# Protein CCC1 (CCC1) in Saccharomyces cerevisiae

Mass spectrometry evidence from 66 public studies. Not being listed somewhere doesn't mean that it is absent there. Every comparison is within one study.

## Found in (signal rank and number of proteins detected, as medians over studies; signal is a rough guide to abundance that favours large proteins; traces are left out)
- cultured cells  no. 1700 of 3600 (51 studies, middle half 1300 to 2000)
- meiotic cells  no. 1500 of 2600 (1 study)
- colonies  no. 1500 of 2500 (1 study)

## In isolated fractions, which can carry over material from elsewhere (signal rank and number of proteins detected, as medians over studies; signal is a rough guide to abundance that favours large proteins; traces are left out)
- cultured cells, vacuolar membrane  no. 33 of 2600 (1 study)
- cultured cells, vacuoles  no. 130 of 1600 (4 studies, 97 to 190)
- cultured cells, ER membranes, Rtn1 immunoisolation  no. 180 of 2300 (1 study)
- cultured cells, ER membranes, Elo3 immunoisolation  no. 190 of 2100 (1 study)
- cultured cells, carbonate-washed membranes  no. 240 of 2900 (1 study)
- cultured cells, 6,000 g pellet  no. 620 of 4000 (1 study)
- cultured cells, crude membranes  no. 660 of 3500 (1 study)
- cultured cells, mitochondria  no. 720 of 3300 (2 studies, 670 to 760)
- cultured cells, 12,000 g pellet  no. 830 of 3600 (1 study)
- cultured cells, 3,000 g pellet  no. 960 of 3900 (1 study)

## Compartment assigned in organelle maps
- vacuole  yeast cells

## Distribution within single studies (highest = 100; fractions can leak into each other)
- fractions of cultured cells: carbonate-washed membranes 100, ER membranes, Rtn1 immunoisolation 46, crude membranes 42, whole 14
- fractions of cultured cells: 6,000 g pellet 100, 3,000 g pellet 62, 12,000 g pellet 52, 1,000 g pellet 43, down to 78,000 g pellet 1

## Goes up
- 10 h vs 0 h in sporulation medium [diploid SK1 budding yeast cells]: 2.2-fold (n=3)
- 2 h glycerol at 37°C vs glucose, wild type [Saccharomyces cerevisiae BY4741 cells]: 1.6-fold (n=4)
- 37 °C vs 23 °C in wild type [mitochondria isolated from Saccharomyces cerevisiae YPH499 cells]: 1.6-fold (n=4)

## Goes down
- ndt80 deletion vs wild type, both at 10 h in sporulation medium [diploid SK1 budding yeast cells]: 2-fold (n=3)
- atg13 deletion vs wild type, both under nitrogen starvation [Saccharomyces cerevisiae W303-derived yeast cells]: 1.6-fold (n=3)
- atg13 pho81 double deletion vs wild type, both under nitrogen starvation [Saccharomyces cerevisiae W303-derived yeast cells]: 1.7-fold (n=3)

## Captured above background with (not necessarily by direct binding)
- ALFA-tagged Lcb1 lacking transmembrane helix 1 pull-down vs untagged control pull-down [anti-ALFA pull-downs from Saccharomyces cerevisiae cells]: 2.5-fold (n=3)

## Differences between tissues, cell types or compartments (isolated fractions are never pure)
- Elo3-isolated ER membranes vs whole cell lysate [Saccharomyces cerevisiae cells expressing Elo3 bait grown in SCD complete medium]: 12-fold higher (n=3)
- Rtn1-isolated ER membranes vs whole cell lysate [Saccharomyces cerevisiae cells expressing Rtn1 bait grown in SCD complete medium]: 11-fold higher (n=3)

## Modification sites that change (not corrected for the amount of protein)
- S29 phosphorylation (P47818): rapamycin for 1 h vs untreated, in npr1 deletion cells [Saccharomyces cerevisiae cells grown in synthetic dextrose complete medium]: 1.6-fold higher (n=3)
- S29 phosphorylation (P47818): nitrogen starvation vs exponential growth, wild type [Saccharomyces cerevisiae wild-type cells grown in synthetic dextrose complete medium]: 1.7-fold higher (n=6)
- S31 phosphorylation (P47818): rapamycin for 1 h vs untreated, in npr1 deletion cells [Saccharomyces cerevisiae cells grown in synthetic dextrose complete medium]: 2.4-fold higher (n=3)
- S31 phosphorylation (P47818): nitrogen starvation vs exponential growth, wild type [Saccharomyces cerevisiae wild-type cells grown in synthetic dextrose complete medium]: 2.3-fold higher (n=6)
- S43 phosphorylation (P47818): nitrogen starvation vs exponential growth, wild type [Saccharomyces cerevisiae wild-type cells grown in synthetic dextrose complete medium]: 4.3-fold higher (n=6)
- S49 phosphorylation (P47818): 8 days of starvation vs exponential growth, both untreated [Saccharomyces cerevisiae cells grown in SD medium]: quantified only in exponential untreated (n=3)
- S49 phosphorylation (P47818): nitrogen starvation vs exponential growth, wild type [Saccharomyces cerevisiae wild-type cells grown in synthetic dextrose complete medium]: 1.6-fold lower (n=6)
- S49 phosphorylation (P47818): starvation vs exponential growth [Saccharomyces cerevisiae BY4741 cells]: 21-fold lower (n=2)
- S51 phosphorylation (P47818): heat shock vs exponential growth, both untreated [Saccharomyces cerevisiae cells grown in SD medium]: 10-fold higher (n=3)
- S52 phosphorylation (P47818): 8 days of starvation vs exponential growth, both untreated [Saccharomyces cerevisiae cells grown in SD medium]: 4.7-fold lower (n=3)
- S52 phosphorylation (P47818): nitrogen starvation vs exponential growth, wild type [Saccharomyces cerevisiae wild-type cells grown in synthetic dextrose complete medium]: 1.6-fold lower (n=6)
- S53 phosphorylation (P47818): heat shock vs exponential growth, both untreated [Saccharomyces cerevisiae cells grown in SD medium]: 3.3-fold higher (n=3)
- S53 phosphorylation (P47818): nitrogen starvation vs exponential growth, wild type [Saccharomyces cerevisiae wild-type cells grown in synthetic dextrose complete medium]: 1.7-fold lower (n=6)
- S53 phosphorylation (P47818): starvation vs exponential growth [Saccharomyces cerevisiae BY4741 cells]: 11-fold lower (n=2)
- S68 phosphorylation (P47818): starvation vs exponential growth [Saccharomyces cerevisiae BY4741 cells]: 3.3-fold higher (n=2)
- S83 phosphorylation (P47818): starvation vs exponential growth [Saccharomyces cerevisiae BY4741 cells]: 2.9-fold lower (n=2)
- T32 phosphorylation (P47818): rapamycin for 1 h vs untreated, in npr1 deletion cells [Saccharomyces cerevisiae cells grown in synthetic dextrose complete medium]: 2-fold higher (n=3)
- T32 phosphorylation (P47818): 8 days of starvation vs exponential growth, both untreated [Saccharomyces cerevisiae cells grown in SD medium]: quantified only in day 8 untreated (n=3)